Serine/threonine-protein kinase rio2 (rio2), Schizosaccharomyces pombe

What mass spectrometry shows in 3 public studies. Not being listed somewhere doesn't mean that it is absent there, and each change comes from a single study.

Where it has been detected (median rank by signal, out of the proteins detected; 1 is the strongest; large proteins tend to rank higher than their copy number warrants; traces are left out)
- cultured cells	no. 1500 of 3000 (2 studies)

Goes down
- Schizosaccharomyces pombe whole-cell lysates | phosphate-free medium for 4 h vs before starvation | 1.5×
- Schizosaccharomyces pombe whole-cell lysates | phosphate-free medium for 8 h vs before starvation | 2.6×
- Schizosaccharomyces pombe whole-cell lysates | phosphate-free medium for 12 h vs before starvation | 3.1×
- Schizosaccharomyces pombe whole-cell lysates | phosphate-free medium for 24 h vs before starvation | 3.6×